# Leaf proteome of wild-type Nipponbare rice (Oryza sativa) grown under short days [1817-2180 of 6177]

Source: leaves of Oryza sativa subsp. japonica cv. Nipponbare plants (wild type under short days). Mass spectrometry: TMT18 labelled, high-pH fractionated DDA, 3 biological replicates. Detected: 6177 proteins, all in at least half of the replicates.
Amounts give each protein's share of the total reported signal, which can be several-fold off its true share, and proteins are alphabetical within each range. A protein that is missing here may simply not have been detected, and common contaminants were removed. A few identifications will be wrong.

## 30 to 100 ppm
• glucose-6-phosphate 1-epimerase (24K23.3)
• 4-coumarate--CoA ligase-like 5 (4CLL5)
• ABC transporter G family member 53 (ABCG53)
• Acyl-CoA-binding domain-containing protein 6 (ACBP6)
• Glucose-1-phosphate adenylyltransferase large subunit 3, chloroplastic/amyloplastic (AGPL3)
• Probable L-ascorbate peroxidase 3, peroxisomal (APX3)
• Probable L-ascorbate peroxidase 5, chloroplastic (APX5)
• Beta-glucosidase 1 (BGLU1)
• Beta-glucosidase 26 (BGLU26)
• SAP-like protein BP-73 (BP-73)
• Trans-cinnamate 4-monooxygenase (C4HL)
• Histone H3-like centromeric protein CENH3 (CENH3)
• UDP-glycosyltransferase CGT (CGT)
• Magnesium-chelatase subunit ChlI, chloroplastic (CHLI)
• Chitin-inducible gibberellin-responsive protein 2 (CIGR2)
• Cytosolic invertase 1 (CINV1)
• ATP-dependent Clp protease proteolytic subunit (clpP)
• Calcium-dependent protein kinase 13 (CPK13)
• Calcium-dependent protein kinase 15 (CPK15)
• Calcium-dependent protein kinase 24 (CPK24)
• Probable zinc metalloprotease EGY3, chloroplastic (EGY3)
• Electron transfer flavoprotein subunit beta, mitochondrial (ETFB)
• Protein EXECUTER 2, chloroplastic (EX2)
• Fatty acid amide hydrolase (FAAH)
• CAAX prenyl protease 1 homolog (FACE1)
• Fumarylacetoacetase (FAH)
• Ferritin (Fer2)
• ATP-dependent zinc metalloprotease FTSH 5, mitochondrial (FTSH5)
• Glutamyl-tRNA(Gln) amidotransferase subunit A, chloroplastic/mitochondrial (GATA)
• L-galactono-1,4-lactone dehydrogenase 1, mitochondrial (GLDH1)
• L-galactono-1,4-lactone dehydrogenase 2, mitochondrial (GLDH2)
• Heme oxygenase 1, chloroplastic (HO1)
• COP9 signalosome complex subunit 1, putative, expressed (LOC_Os03g02540)
• Dihydrodipicolinate reductase, C-terminus family protein, expressed (LOC_Os03g02690)
• Os03g0132800 protein (LOC_Os03g04050)
• Os03g0158500 protein (LOC_Os03g06240)
• HEAT repeat family protein, expressed (LOC_Os03g12300)
• Purple acid phosphatase (LOC_Os03g13540)
• Imidazole glycerol phosphate synthase hisHF (LOC_Os03g15120)
• Os03g0278200 protein (LOC_Os03g17000)
• Os03g0285900 protein (LOC_Os03g17710)
• [acyl-carrier-protein] S-malonyltransferase (LOC_Os03g18590)
• Insulinase containing protein, expressed (LOC_Os03g21810)
• Nuclear pore protein (LOC_Os03g22690)
• Nucleolar protein Nop56, putative, expressed (LOC_Os03g22880)
• peptidylprolyl isomerase (LOC_Os03g25140)
• Os03g0397500 protein (LOC_Os03g27970)
• 60S ribosomal protein L27a-3, putative, expressed (LOC_Os03g29460)
• Eukaryotic peptide chain release factor subunit 1-2, putative, expressed (LOC_Os03g49580)
• Os03g0729300 protein (LOC_Os03g51960)
• Os03g0743800 protein (LOC_Os03g53220)
• 4-coumarate--CoA ligase (LOC_Os03g62850)
• Nascent polypeptide-associated complex subunit beta (LOC_Os03g63400)
• Cleavage and polyadenylation specificity factor, 73 kDa subunit, putative, expressed (LOC_Os03g63590)
• Expressed protein (LOC_Os03g64020)
• Alcohol dehydrogenase 2, putative, expressed (LOC_Os10g07229)
• Epoxide hydrolase, putative, expressed (LOC_Os10g35520)
• Os10g0502000 protein (LOC_Os10g35810)
• glutathione transferase (LOC_Os10g38140)
• glutathione transferase (LOC_Os10g38580)
• KH domain-containing protein, putative, expressed (LOC_Os10g41440)
• Os11g0147800 protein (LOC_Os11g05050)
• Os11g0181800 protein (LOC_Os11g07930)
• Eukaryotic aspartyl protease family protein, expressed (LOC_Os11g08100)
• Os11g0528500 protein (LOC_Os11g32500)
• Xyloglucan endotransglucosylase/hydrolase (LOC_Os11g33270)
• Os11g0592700 protein (LOC_Os11g38020)
• serine--tRNA ligase (LOC_Os11g39670)
• Os11g0629200 protein (LOC_Os11g41130)
• Leucine-rich repeat family protein, putative, expressed (LOC_Os12g01200)
• Os12g0145100 protein (LOC_Os12g05050)
• 60S ribosomal protein L26-1, putative, expressed (LOC_Os12g05430)
• ACT domain-containing protein ACR (LOC_Os12g05650)
• Os12g0236900 protein (LOC_Os12g13460)
• phenylalanine--tRNA ligase (LOC_Os12g34860)
• Os12g0564600 protein (LOC_Os12g37720)
• Os12g0609500 protein (LOC_Os12g41590)
• Os12g0630100 protein (LOC_Os12g43440)
• Protein mago nashi homolog 2 (MAGO2)
• Probable monogalactosyldiacylglycerol synthase 1, chloroplastic (MGD1)
• Mitogen-activated protein kinase kinase 1 (MKK1)
• MRP-like ABC transporter (mrp8)
• NAD(P)H-quinone oxidoreductase subunit J, chloroplastic (ndhJ)
• Chlorophyll(ide) b reductase NOL, chloroplastic (NOL)
• Outer envelope protein 80, chloroplastic (OEP80)
• Os01g0102600 protein (Os01g0102600)
• Os01g0123900 protein (Os01g0123900)
• Os01g0133400 protein (Os01g0133400)
• Os01g0143800 protein (Os01g0143800)
• NADH-cytochrome b5 reductase (Os01g0174300)
• Os01g0235900 protein (Os01g0235900)
• Dihydrolipoamide acetyltransferase component of pyruvate dehydrogenase complex (Os01g0314100)
• Os01g0355600 protein (Os01g0355600)
• Carboxymethylenebutenolidase-like protein (Os01g0531500)
• Ubiquitin carboxyl-terminal hydrolase (Os01g0550100)
• Esterase/lipase/thioesterase family protein-like (Os01g0579900)
• Os01g0610400 protein (Os01g0610400)
• Os01g0633200 protein (Os01g0633200)
• Os01g0662700 protein (Os01g0662700)
• Large ribosomal subunit protein eL43z (Os01g0679700)
• Os01g0695300 protein (Os01g0695300)
• Os01g0703600 protein (Os01g0703600)
• Phospholipase A1-II 5 (Os01g0710700)
• Os01g0717400 protein (Os01g0717400)
• 40S ribosomal protein S24 (Os01g0723200)
• Trehalose 6-phosphate phosphatase (Os01g0730300)
• DNA-binding protein (Os01g0754100)
• Os01g0763300 protein (Os01g0763300)
• glycerophosphodiester phosphodiesterase (Os01g0763600)
• DNA-(apurinic or apyrimidinic site) endonuclease (Os01g0801000)
• DEAD-box ATP-dependent RNA helicase 30 (Os01g0911100)
• Thioredoxin F, chloroplastic (Os01g0913000)
• Os01g0935600 protein (Os01g0935600)
• Os01g0940800 protein (Os01g0940800)
• Os01g0946700 protein (Os01g0946700)
• Os01g0949400 protein (Os01g0949400)
• Os01g0960400 protein (Os01g0960400)
• UDP-D-apiose/UDP-D-xylose synthase (Os01g0969100)
• L-lactate dehydrogenase (Os02g0105400)
• Os02g0109800 protein (Os02g0109800)
• GPI inositol-deacylase (Os02g0129900)
• Os02g0131200 protein (Os02g0131200)
• Os02g0131700 protein (Os02g0131700)
• Os02g0133300 protein (Os02g0133300)
• Probable protein phosphatase 2C 10 (Os02g0149800)
• Os02g0173100 protein (Os02g0173100)
• Os02g0187600 protein (Os02g0187600)
• Os02g0189000 protein (Os02g0189000)
• Os02g0195500 protein (Os02g0195500)
• Os02g0202250 protein (Os02g0202250)
• 40S ribosomal protein S24 (Os02g0229000)
• Citrate synthase (Os02g0232400)
• Os02g0255700 protein (Os02g0255700)
• Vacuolar protein sorting-associated protein 29 (Os02g0265400)
• Reticulon-like protein (Os02g0265900)
• Os02g0276400 protein (Os02g0276400)
• Os02g0302200 protein (Os02g0302200)
• Os02g0439700 protein (Os02g0439700)
• peptidylprolyl isomerase (Os02g0491400)
• Acetyl-coenzyme A synthetase (Os02g0525900)
• Germin-like protein 2-4 (Os02g0532500)
• Os02g0533000 protein (Os02g0533000)
• Os02g0589700 protein (Os02g0589700)
• Os02g0595800 protein (Os02g0595800)
• Os02g0596000 protein (Os02g0596000)
• Os02g0596500 protein (Os02g0596500)
• Os02g0608600 protein (Os02g0608600)
• Glutathione peroxidase (Os02g0664000)
• Os02g0672100 protein (Os02g0672100)
• Os02g0690700 protein (Os02g0690700)
• Os02g0725100 protein (Os02g0725100)
• Os02g0739000 protein (Os02g0739000)
• Os02g0741400 protein (Os02g0741400)
• Os02g0742000 protein (Os02g0742000)
• Os02g0745000 protein (Os02g0745000)
• 4-hydroxy-4-methyl-2-oxoglutarate aldolase (Os02g0761900)
• inorganic diphosphatase (Os02g0768600)
• Os02g0787300 protein (Os02g0787300)
• Os02g0815400 protein (Os02g0815400)
• Os02g0817900 protein (Os02g0817900)
• Os02g0820400 protein (Os02g0820400)
• Probable signal recognition particle 43 kDa protein, chloroplastic (Os03g0131900)
• ATP phosphoribosyltransferase, chloroplastic (Os03g0134300)
• Os03g0176700 protein (Os03g0176700)
• Probable lipoxygenase 6 (Os03g0179900)
• Os03g0210600 protein (Os03g0210600)
• Arginine biosynthesis bifunctional protein ArgJ, chloroplastic (Os03g0279400)
• Os03g0314500 protein (Os03g0314500)
• Serpin-ZXB (Os03g0610800)
• Pyruvate dehydrogenase E1 component subunit beta-4, chloroplastic (Os03g0645100)
• Tetratricopeptide repeat protein 38 (Os03g0689900)
• Os03g0758900 protein (Os03g0758900)
• Os03g0764450 protein (Os03g0764450)
• Os03g0794200 protein (Os03g0794200)
• PHD finger protein ALFIN-LIKE 3 (Os03g0818300)
• Os04g0183500 protein (Os04g0183500)
• 4-hydroxy-tetrahydrodipicolinate synthase (Os04g0254000)
• Os04g0316200 protein (Os04g0316200)
• Os04g0322100 protein (Os04g0322100)
• Os04g0377932 protein (Os04g0377932)
• Os04g0382100 protein (Os04g0382100)
• Os04g0409200 protein (Os04g0409200)
• Nicotinate phosphoribosyltransferase (Os04g0429800)
• Protein phosphatase methylesterase 1 (Os04g0443500)
• Os04g0447600 protein (Os04g0447600)
• Os04g0456700 protein (Os04g0456700)
• Os04g0466600 protein (Os04g0466600)
• Os04g0470100 protein (Os04g0470100)
• Os04g0482800 protein (Os04g0482800)
• Os04g0487200 protein (Os04g0487200)
• Ribosome-recycling factor, chloroplastic (Os04g0490400)
• Mitochondrial proton/calcium exchanger protein (Os04g0496800)
• Adenosine kinase (Os04g0518000)
• Phenylalanine ammonia-lyase (Os04g0518400)
• Os04g0531750 protein (Os04g0531750)
• Os04g0544400 protein (Os04g0544400)
• Os04g0555400 protein (Os04g0555400)
• Glutathione peroxidase (Os04g0556300)
• Putative alpha-L-fucosidase 1 (Os04g0560400)
• Os04g0566400 protein (Os04g0566400)
• Os04g0577000 protein (Os04g0577000)
• Os04g0616300 protein (Os04g0616300)
• Os04g0626400 protein (Os04g0626400)
• Os04g0630400 protein (Os04g0630400)
• Os04g0675400 protein (Os04g0675400)
• Os04g0684500 protein (Os04g0684500)
• Peroxidase (Os04g0688300)
• Os05g0120100 protein (Os05g0120100)
• Os05g0145600 protein (Os05g0145600)
• Os05g0149400 protein (Os05g0149400)
• Os05g0188100 protein (Os05g0188100)
• Os05g0196100 protein (Os05g0196100)
• Os05g0244600 protein (Os05g0244600)
• Eukaryotic translation initiation factor 3 subunit I (Os05g0256000)
• Os05g0272800 protein (Os05g0272800)
• Coatomer subunit delta-1 (Os05g0310800)
• Os05g0345400 protein (Os05g0345400)
• Os05g0346100 protein (Os05g0346100)
• Os05g0358400 protein (Os05g0358400)
• Os05g0361900 protein (Os05g0361900)
• Os05g0390100 protein (Os05g0390100)
• Os05g0401200 protein (Os05g0401200)
• Os05g0429500 protein (Os05g0429500)
• 40S ribosomal protein S26 (Os05g0477300)
• Os05g0512200 protein (Os05g0512200)
• Glycosyltransferase (Os05g0527800)
• GTPase ERA-like, chloroplastic (Os05g0567300)
• Os05g0568900 protein (Os05g0568900)
• Os05g0589600 protein (Os05g0589600)
• Os06g0104300 protein (Os06g0104300)
• Os06g0111400 protein (Os06g0111400)
• Os06g0145800 protein (Os06g0145800)
• Os06g0151900 protein (Os06g0151900)
• Zinc finger CCCH domain-containing protein 40 (Os06g0170500)
• Os06g0176900 protein (Os06g0176900)
• Os06g0214850 protein (Os06g0214850)
• Os06g0214900 protein (Os06g0214900)
• Os06g0237300 protein (Os06g0237300)
• Peroxidase (Os06g0306300)
• Chlorophyll a-b binding protein, chloroplastic (Os06g0320500)
• Os06g0334300 protein (Os06g0334300)
• Reticulon-like protein (Os06g0503400)
• Os06g0538900 protein (Os06g0538900)
• Serine/threonine protein phosphatase 2A 55 kDa regulatory subunit B alpha isoform (Os06g0563300)
• Purple acid phosphatase (Os06g0643900)
• peptidylprolyl isomerase (Os06g0663800)
• Os06g0664300 protein (Os06g0664300)
• Os06g0702500 protein (Os06g0702500)
• Os06g0712200 protein (Os06g0712200)
• Os06g0724600 protein (Os06g0724600)
• Prolyl endopeptidase (Os06g0730600)
• Os07g0114400 protein (Os07g0114400)
• Os07g0137900 protein (Os07g0137900)
• Reticulon-like protein (Os07g0142000)
• ubiquitinyl hydrolase 1 (Os07g0163800)
• Os07g0170100 protein (Os07g0170100)
• Os07g0186400 protein (Os07g0186400)
• Os07g0204500 protein (Os07g0204500)
• Os07g0264100 protein (Os07g0264100)
• Os07g0413800 protein (Os07g0413800)
• Os07g0421866 protein (Os07g0421866)
• Os07g0500300 protein (Os07g0500300)
• Glycosyltransferase (Os07g0503300)
• Glycosyltransferase (Os07g0503500)
• Chlorophyll a-b binding protein, chloroplastic (Os07g0562700)
• Os07g0581300 protein (Os07g0581300)
• Os07g0587400 protein (Os07g0587400)
• PHD finger protein ALFIN-LIKE 9 (Os07g0608400)
• Os07g0627800 protein (Os07g0627800)
• Os07g0628700 protein (Os07g0628700)
• Os07g0658600 protein (Os07g0658600)
• Os07g0683600 protein (Os07g0683600)
• Probable adenylate kinase 2, chloroplastic (Os08g0109300)
• Ribosomal protein L37 (Os08g0128500)
• Os08g0139100 protein (Os08g0139100)
• Os08g0178100 protein (Os08g0178100)
• Os08g0190200 protein (Os08g0190200)
• Os08g0190300 protein (Os08g0190300)
• Os08g0292600 protein (Os08g0292600)
• indole-3-glycerol-phosphate synthase (Os08g0320400)
• peptidylprolyl isomerase (Os08g0382400)
• Os08g0422000 protein (Os08g0422000)
• Dihydrolipoamide acetyltransferase component of pyruvate dehydrogenase complex (Os08g0431300)
• Os08g0447300 protein (Os08g0447300)
• Protein transport protein SEC23 (Os08g0474700)
• ATP synthase subunit d, mitochondrial (Os08g0478200)
• Os08g0483200 protein (Os08g0483200)
• Os08g0502800 protein (Os08g0502800)
• Os08g0504500 protein (Os08g0504500)
• Os08g0526300 protein (Os08g0526300)
• peptidylprolyl isomerase (Os08g0541400)
• Hydroxymethylglutaryl-CoA synthase (Os08g0544900)
• Os08g0566000 protein (Os08g0566000)
• Os08g0566400 protein (Os08g0566400)
• Os09g0123100 protein (Os09g0123100)
• Os09g0130800 protein (Os09g0130800)
• Os09g0133200 protein (Os09g0133200)
• Mediator of RNA polymerase II transcription subunit 25 (Os09g0306700)
• glucose-6-phosphate 1-epimerase (Os09g0327400)
• Os09g0346700 protein (Os09g0346700)
• Zinc finger CCCH domain-containing protein 59 (Os09g0364000)
• Dihydrolipoamide acetyltransferase component of pyruvate dehydrogenase complex (Os09g0408600)
• Os09g0411650 protein (Os09g0411650)
• Os09g0454600 protein (Os09g0454600)
• Os09g0491852 protein (Os09g0491852)
• Os09g0503100 protein (Os09g0503100)
• Purple acid phosphatase (Os09g0506000)
• Os09g0509000 protein (Os09g0509000)
• Os09g0512800 protein (Os09g0512800)
• HMG type nucleosome/chromatin assembly factor (Os09g0551600)
• Os09g0572900 protein (Os09g0572900)
• Os09g0573200 protein (Os09g0573200)
• Os10g0190000 protein (Os10g0190000)
• Os10g0442600 protein (Os10g0442600)
• Os10g0509200 protein (Os10g0509200)
• Os10g0573800 protein (Os10g0573800)
• Os11g0110100 protein (Os11g0110100)
• ethanolamine-phosphate cytidylyltransferase (Os11g0123400)
• Os11g0151300 protein (Os11g0151300)
• Os11g0158600 protein (Os11g0158600)
• prolycopene isomerase (Os11g0572700)
• Glutathione synthetase (Os11g0642800)
• Os12g0189300 protein (Os12g0189300)
• Os12g0535900 protein (Os12g0535900)
• NAD-dependent isocitrate dehydrogenase c1 (OsIDHc:1)
• NAD-dependent isocitrate dehydrogenase c2 (OsIDHc:2)
• Serine/threonine protein kinase OSK1 (OSK1)
• Dolichyl-diphosphooligosaccharide--protein glycosyltransferase 48 kDa subunit (OST48)
• Os01g0614700 protein (P0410E01.39-1)
• Uricase (P0423B08.43-1)
• Enoyl CoA hydratase-like protein (P0482D04.4)
• Os01g0607400 protein (P0704D04.24-1)
• Os01g0367400 protein (P0784G04.10-1)
• DnaJ protein P58IPK homolog A (P58A)
• Proteasome subunit beta type-3 (PBC1)
• Cytochrome b6-f complex iron-sulfur subunit, chloroplastic (petC)
• Pyrophosphate--fructose 6-phosphate 1-phosphotransferase subunit alpha (PFP-ALPHA)
• Phosphatidylserine decarboxylase proenzyme 2 (PSD2)
• Dihydroorotate dehydrogenase (quinone), mitochondrial (PYRD)
• Red chlorophyll catabolite reductase 1, chloroplastic (RCCR1)
• Remorin 4.1 (REM4.1)
• Galactinol--sucrose galactosyltransferase (RFS)
• Guanine nucleotide-binding protein subunit beta (RGB1)
• Probable bifunctional riboflavin biosynthesis protein RIBA 2, chloroplastic (RIBA2)
• Inositol-3-phosphate synthase 1 (RINO1)
• Ribulose-phosphate 3-epimerase, chloroplastic (RPE)
• Large ribosomal subunit protein uL16c (rpl16)
• Large ribosomal subunit protein bL33c (rpl33)
• DNA-directed RNA polymerase subunit beta' (rpoC1)
• Small ribosomal subunit protein uS19c (rps19-A)
• Small ribosomal subunit protein eS26 (RPS26)
• Small ribosomal subunit protein uS4c (rps4)
• Serine/threonine-protein kinase SAPK1 (SAPK1)
• Serine/threonine-protein kinase SAPK8 (SAPK8)
• Succinate dehydrogenase subunit 5, mitochondrial (SDH5)
• Sphingosine-1-phosphate lyase (SPL)
• FACT complex subunit SPT16 (SPT16)
• Stearoyl-[acyl-carrier-protein] 9-desaturase 2, chloroplastic (SSI2)
• Syntaxin-132 (SYP132)
• Probable aquaporin TIP2-2 (TIP2-2)
• Transportin-1 (TRN1)
• Splicing factor U2af small subunit B (U2AF35B)
• UDP-sugar pyrophosphorylase (USP)
• UDP-glucuronate decarboxylase (UXS-5)